**Nitric oxide-associated protein 1 (NOA1), Homo sapiens [Q8NC60] (entries 1 to 191 of 382)**

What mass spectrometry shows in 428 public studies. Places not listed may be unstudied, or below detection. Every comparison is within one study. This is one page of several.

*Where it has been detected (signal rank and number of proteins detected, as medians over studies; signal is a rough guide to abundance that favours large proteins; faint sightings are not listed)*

• PSN1 cells	#860 of 8900 (1 study)
• cultured breast cell line	#1000 of 6900 (1 study)
• trophectoderm-like cells	#1100 of 8600 (1 study)
• SCaBER cells	#1200 of 5400 (1 study)
• iPSC-derived astrocytes (Homo sapiens with JC polyomavirus)	#1600 of 7600 (1 study)
• NALM-6 cells	#1800 of 8100 (1 study)
• JJN-3 cells	#1800 of 8400 (1 study)
• NCI-H929 cells	#1800 of 8500 (1 study)
• embryoid bodies	#1900 of 9500 (1 study)
• OCI-Ly1 cells	#1800 of 7900 (1 study)
• K029A cells	#1800 of 6600 (1 study)
• A549 cells (Homo sapiens with Simian adenovirus Y25 with Severe acute respiratory syndrome coronavirus 2)	#1800 of 6400 (1 study)
• SK-MEL-28 cells	#2400 of 11000 (1 study)
• KM12C cells	#1900 of 6800 (1 study)
• ovarian tumor	#2200 of 8900 (1 study)
• MEL202 R625G-DEG cells	#2100 of 7900 (1 study)
• HT-29 cells	#2100 of 7500 (5 studies, 1400 to 5700)
• U2OS cells	#1900 of 6700 (12 studies, middle half 1200 to 2700)
• RC-K8 cells	#2200 of 7800 (1 study)
• SUM159PT cells	#1900 of 5600 (3 studies, 1800 to 3100)
• KM12SM cells	#2100 of 6700 (1 study)
• CD4+ T cells	#2300 of 7700 (1 study)
• Ramos cells	#2100 of 6600 (3 studies, 1800 to 3600)
• SNU-C5 cells (Homo sapiens with Escherichia coli)	#2500 of 9100 (1 study)
• colon cancer cells	#2100 of 6100 (1 study)
• KM12L4a cells	#2000 of 5600 (1 study)
• MDA-MB-231-LM2 cells	#2000 of 5600 (1 study)
• hTERT RPE-1 cells	#2300 of 7100 (1 study)
• gastric cancer cell lines	#2400 of 7500 (1 study)
• LNCaP AI cells	#2300 of 6700 (1 study)
• GP2d cells	#2300 of 6700 (1 study)
• naive pluripotent stem cells	#1900 of 4300 (1 study)
• SW1710 cells	#1500 of 2500 (1 study)
• SNU-C5 cells	#2600 of 8000 (1 study)
• Flp-In T-REx 293 cells	#2700 of 8300 (1 study)
• pancreatic cancer cells	#2400 of 6300 (3 studies, 1900 to 3500)
• MCF7 and T47D cells	#2600 of 7400 (1 study)
• renal proximal tubular epithelial cells	#2600 of 7500 (1 study)
• A549 cells (Homo sapiens with Human adenovirus C serotype 5)	#2300 of 5600 (1 study)
• low-grade serous ovarian cancer cells	#1800 of 3400 (1 study)
• renal proximal tubular epithelial cells (Homo sapiens with BK polyomavirus)	#2700 of 7500 (1 study)
• K562 cells	#2600 of 6900 (17 studies, middle half 2300 to 3700)
• SEM cells	#2800 of 8100 (1 study)
• HCT116 cells	#2400 of 6000 (23 studies, middle half 2200 to 2900)
• WM239A cells	#2600 of 7200 (1 study)
• glioblastoma cells	#2900 of 8700 (2 studies, 2600 to 3300)
• LNCaP cells	#2500 of 6300 (5 studies, 1400 to 3800)
• Hep3B2.1-7 cells	#2600 of 6600 (1 study)
• MM.1S cells	#2600 of 6800 (5 studies, 2400 to 3700)
• A549 cells (Homo sapiens with Influenza A virus)	#3000 of 8800 (2 studies, 2600 to 3400)
• HT-1080 cells	#2500 of 6200 (4 studies, 1500 to 2900)
• MDA-MB-468 cells	#2600 of 6700 (3 studies, 1900 to 5200)
• colorectal tumor	#2500 of 6100 (3 studies, 1500 to 6700)
• glioma stem cells	#3000 of 8500 (2 studies, 1200 to 4700)
• 22Rv1 cells	#2600 of 6300 (4 studies, 1400 to 4100)
• Burkitt lymphoma tumor	#2300 of 4900 (1 study)
• NCI-H2030 cells	#2700 of 6200 (1 study)
• U251 cells	#2800 of 6600 (2 studies, 2700 to 2900)
• SK-BR-3 cells	#2600 of 5700 (2 studies, 1300 to 3800)
• LPS141 cells	#2800 of 6600 (1 study)
• Caco-2 cells	#2800 of 6800 (3 studies, 1900 to 4200)
• KMS-34 cells	#2300 of 4700 (1 study)
• urothelial cells (Homo sapiens with BK polyomavirus)	#3000 of 7500 (1 study)
• MCF10A cells	#2900 of 7200 (5 studies, 1400 to 5800)
• AML cells	#2700 of 5800 (2 studies, 1800 to 3500)
• SK-MEL-2 cells	#2800 of 6600 (1 study)
• soleus muscle	#2700 of 5800 (1 study)
• urothelial cells	#3100 of 7500 (1 study)
• BE(2)-C cells	#3000 of 7400 (1 study)
• N/TERT-1 keratinocytes	#2900 of 6900 (1 study)
• Panc 10.05 cells	#2600 of 5500 (1 study)
• 1BR3-hTERT cells	#3100 of 7400 (1 study)
• HepG2 cells	#3100 of 7200 (15 studies, middle half 2400 to 3500)
• colorectal cancer organoids	#2900 of 6300 (2 studies, 2600 to 3300)
• cancer cell lines	#3100 of 6900 (2 studies, 2800 to 3300)
• Kasumi-1 cells	#2700 of 5200 (2 studies, 2500 to 2800)
• NB1 cells	#3400 of 8300 (2 studies, 1900 to 4900)
• IGROV1 cells	#2700 of 5200 (1 study)
• HL-60 cells	#2800 of 5700 (3 studies, 2300 to 3700)
• bladder cancer cell lines	#2600 of 4900 (1 study)
• HCCLM3 cells	#2800 of 5800 (1 study)
• SNU-423 cells	#3000 of 6600 (1 study)
• MCF-7 cells	#3200 of 7300 (12 studies, middle half 3000 to 3400)
• skull	#2700 of 5100 (1 study)
• embryonic stem cells	#3200 of 7200 (5 studies, 2400 to 4800)
• T47D cells	#2900 of 5900 (3 studies, 2000 to 4600)
• RKO cells	#3200 of 7300 (3 studies, 1800 to 3700)
• 2-cell embryo	#3000 of 6100 (1 study)
• Huh7 cells (Homo sapiens with Severe acute respiratory syndrome coronavirus 2)	#3300 of 7600 (1 study)
• Mast97 cells	#3600 of 8700 (1 study)
• valve interstitial cells	#3300 of 7600 (1 study)
• A549 cells	#3300 of 7300 (18 studies, middle half 2600 to 3900)
• LS1034 cells	#3400 of 7900 (1 study)
• SU.86.86 cells	#3400 of 7900 (1 study)
• Huh7 cells	#3400 of 7600 (7 studies, 2700 to 4400)
• U937 cells	#3300 of 7300 (1 study)
• GSC456 glioblastoma stem cells	#3300 of 7000 (1 study)
• NCI-H660 cells	#3800 of 9500 (1 study)
• A431 cells	#3500 of 8000 (2 studies, 3300 to 3700)
• H1299 cells	#3400 of 7500 (2 studies, 2800 to 4000)
• PC-3 cells	#3400 of 7500 (4 studies, 2300 to 4800)
• OE33 cells	#2700 of 4600 (2 studies, 2300 to 3000)
• HPAC cells	#3100 of 6100 (1 study)
• A375 cells	#3100 of 6100 (9 studies, middle half 3000 to 3400)
• patient-derived tumoroids	#3200 of 6600 (1 study)
• KYSE-270 cells	#3600 of 8300 (1 study)
• PL-21 cells	#3000 of 5700 (1 study)
• BT-549 cells	#3500 of 7500 (1 study)
• MAST109 cells	#3800 of 8700 (1 study)
• liver metastasis	#3400 of 7000 (1 study)
• HEK293T cells	#3400 of 7100 (18 studies, middle half 2900 to 4300)
• H4 cells	#2900 of 5100 (1 study)
• Huh7 cells (Homo sapiens with MERS coronavirus)	#3400 of 6900 (1 study)
• OV231 cells	#3400 of 7200 (1 study)
• NIH:OVCAR-3 cells	#2900 of 4900 (1 study)
• HAP1 cells	#3500 of 7200 (8 studies, middle half 2600 to 3900)
• D283 Med cells	#4000 of 9600 (1 study)
• ERα-CALUX cells	#2800 of 4700 (1 study)
• proximal tubular epithelial cells	#3300 of 6400 (1 study)
• giant cell tumor of bone cells	#3500 of 7000 (1 study)
• SW1463 cells	#3800 of 8600 (1 study)
• Calu-3 cells	#3600 of 7400 (2 studies, 3400 to 3700)
• osteosarcoma cells	#3500 of 7100 (1 study)
• LM3 cells	#3000 of 5300 (1 study)
• induced pluripotent stem cells	#3600 of 7700 (10 studies, middle half 2700 to 4100)
• MD55A3 cells	#3600 of 7700 (1 study)
• MDA-MB-231 cells	#3200 of 5900 (15 studies, middle half 2300 to 3800)
• KCNR cells	#3900 of 8700 (1 study)
• 293T cells	#3700 of 7600 (1 study)
• PEO1 cells	#3300 of 6300 (1 study)
• SW620 cells	#3500 of 6800 (3 studies, 1500 to 3600)
• HFFF-TERT fibroblasts (Homo sapiens with Human betaherpesvirus 5)	#3700 of 7800 (1 study)
• A549-hACE2 cells (Homo sapiens with Severe acute respiratory syndrome coronavirus 2)	#3500 of 6700 (1 study)
• T-ALL cells	#3700 of 7500 (1 study)
• 293T cells (Homo sapiens with Severe acute respiratory syndrome coronavirus 2)	#3700 of 7600 (1 study)
• SKM-1 cells	#3300 of 6000 (1 study)
• A549-hACE2 cells	#3500 of 6700 (1 study)
• pericytes	#3500 of 6500 (1 study)
• A549-ACE2 cells	#3400 of 6300 (1 study)
• SD-1 cells	#3300 of 5700 (1 study)
• OCI-AML3 cells	#3300 of 6000 (1 study)
• lymphoma cell lines	#4100 of 9100 (1 study)
• LS174T cells	#3400 of 6000 (1 study)
• MIA PaCa-2 cells	#3700 of 7300 (2 studies, 3400 to 4100)
• HD-MB03 cells	#2900 of 4300 (2 studies, 2400 to 3300)
• HFFF-TERT fibroblasts (Homo sapiens with human cytomegalovirus)	#3300 of 5800 (1 study)
• SH-SY5Y cells	#4100 of 8600 (8 studies, middle half 3700 to 4600)
• MM6 cells	#3400 of 5900 (1 study)
• TEX cells	#3600 of 6800 (1 study)
• A2780 cells	#3800 of 7300 (3 studies, 2900 to 4700)
• SW480 cells	#3800 of 7400 (6 studies, 1600 to 4800)
• UM-UC-3 cells	#3200 of 5200 (1 study)
• A549-ACE2 cells (Homo sapiens with Severe acute respiratory syndrome coronavirus 2)	#3500 of 6300 (1 study)
• bone marrow mesenchymal stem cells	#3800 of 7100 (1 study)
• NCI-H1975 cells	#4000 of 7900 (1 study)
• lung adenocarcinoma cells	#3800 of 7100 (2 studies, 2400 to 5100)
• Jurkat cells	#3900 of 7500 (8 studies, middle half 3200 to 4600)
• 1321N1 cells	#4700 of 11000 (1 study)
• HCT-15 cells	#3300 of 5400 (1 study)
• ME-1 cells	#3400 of 5800 (1 study)
• cultured cancer cells	#4100 of 8300 (1 study)
• NCI-H292 cells	#3500 of 6000 (1 study)
• prostate cancer cells	#4100 of 8400 (2 studies, 3800 to 4500)
• fibroblasts	#4000 of 7600 (1 study)
• HEK293 cells	#3800 of 7100 (24 studies, middle half 3500 to 4000)
• OVCAR-3 cells	#4200 of 8700 (2 studies, 3300 to 5200)
• Merkel cell carcinoma xenograft tumor (Homo sapiens with Mus musculus)	#4700 of 11000 (1 study)
• NB4 cells	#3500 of 6000 (1 study)
• kidney	#3700 of 6400 (1 study)
• DLD-1 cells	#4300 of 8900 (3 studies, 3400 to 4400)
• pericytes (Homo sapiens with Human immunodeficiency virus 1 with Severe acute respiratory syndrome coronavirus 2)	#3700 of 6500 (1 study)
• iPSC-derived neurons	#3800 of 6900 (3 studies, 2800 to 4100)
• BT-20 cells	#4100 of 8100 (1 study)
• HaCaT cells	#4200 of 8400 (3 studies, 3800 to 5000)
• HEK293T cells (Homo sapiens with Severe acute respiratory syndrome coronavirus 2)	#3300 of 5200 (1 study)
• T-REx-293 cells	#4300 of 8900 (1 study)
• KM12 cells	#3800 of 6700 (1 study)
• Calu-3 cells (Homo sapiens with Severe acute respiratory syndrome coronavirus 2)	#4000 of 7400 (3 studies, 3300 to 4200)
• A-498 cells	#4000 of 7400 (1 study)
• PANC-1 cells	#4200 of 7800 (3 studies, 2100 to 5000)
• SK-MEL-147 cells	#4200 of 8000 (1 study)
• stem cell-derived cerebral organoids	#3500 of 5600 (1 study)
• cervical squamous cell carcinoma cells	#3800 of 6300 (1 study)
• OVCAR-8 cells	#3800 of 6300 (2 studies, 3400 to 4100)
• HaCaT cells (Homo sapiens with Human alphaherpesvirus 1)	#3600 of 5800 (1 study)
• iPSC-derived macrophages	#4500 of 9100 (1 study)
• iPSC-derived endothelial cells	#3900 of 6700 (1 study)
• pluripotent stem cells	#3600 of 5600 (1 study)
• Huh7 cells (Homo sapiens with SARS coronavirus)	#3800 of 6500 (1 study)
• MEG-01 cells	#4100 of 7400 (1 study)
• EOL-1 cells	#3600 of 5900 (1 study)